## Gossypium hirsutum LOC107948544 – Fructose-bisphosphate aldolase

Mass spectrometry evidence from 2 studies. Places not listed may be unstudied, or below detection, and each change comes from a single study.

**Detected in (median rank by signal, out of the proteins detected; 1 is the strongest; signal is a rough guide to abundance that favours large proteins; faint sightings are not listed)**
* pollen, binucleate microspore stage [rank 1200 of 4500 (1 study)]
* mature pollen [rank 1300 of 4400 (1 study)]
* pollen, tetrad stage [rank 1400 of 4400 (1 study)]
* pollen, uninucleate microspore stage [rank 1400 of 4400 (1 study)]

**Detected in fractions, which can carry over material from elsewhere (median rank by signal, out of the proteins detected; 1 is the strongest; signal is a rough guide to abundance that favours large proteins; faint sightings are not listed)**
* seed, protein isolate [rank 23 of 120 (1 study)]